speE (Polyamine aminopropyltransferase) in Methanococcus maripaludis

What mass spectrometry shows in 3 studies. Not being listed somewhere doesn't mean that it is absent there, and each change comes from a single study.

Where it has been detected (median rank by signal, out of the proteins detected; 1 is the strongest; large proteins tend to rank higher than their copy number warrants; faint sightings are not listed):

- cultured cells (Methanococcus maripaludis with Desulfovibrio vulgaris) | no. 720 of 3000 (1 study)
- cultured cells | no. 440 of 730 (3 studies, 260 to 450)

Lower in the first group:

- syntrophic coculture of Methanococcus maripaludis and Desulfovibrio vulgaris; HR2 coculture sample 300 vs ancestral coculture: 2x (n=5)
- syntrophic coculture of Methanococcus maripaludis and Desulfovibrio vulgaris; HR2 coculture sample 1000 vs ancestral coculture: 1.8x (n=5)